**woc, Without children, isoform B, Drosophila melanogaster**

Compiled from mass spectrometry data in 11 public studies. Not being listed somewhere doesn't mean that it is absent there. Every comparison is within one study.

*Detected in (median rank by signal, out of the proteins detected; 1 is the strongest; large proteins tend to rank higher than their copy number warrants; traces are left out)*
- S2R+ cells	no. 840 of 4200 (1 study)
- head	no. 1400 of 5300 (3 studies, 1400 to 1800)
- larva	no. 2300 of 5000 (1 study)
- prepupa	no. 3000 of 6900 (1 study)

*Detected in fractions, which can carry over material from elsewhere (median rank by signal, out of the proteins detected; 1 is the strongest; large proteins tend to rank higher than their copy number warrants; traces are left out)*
- Kc167 cells, nucleus	no. 410 of 3600 (1 study)
- L2-4 cells, final pellet	no. 820 of 3300 (1 study)
- S2 cells, lipid droplets	no. 1000 of 4100 (1 study)
- embryo, nucleus	no. 1000 of 3600 (1 study)

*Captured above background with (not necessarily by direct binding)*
- anti-protein A pull-downs from cryo-milled Drosophila melanogaster embryos; NTAP-Ph pull-down vs mock pull-down: 2.8x (n=3)
- nuclear extracts of Drosophila S2 cells; hangover-FLAG anti-FLAG IP vs untagged control anti-FLAG IP: 10x (n=3)
- nuclear extracts of Drosophila S2 cells; hangover-GFP anti-GFP IP vs untagged control anti-GFP IP: 100x (n=3)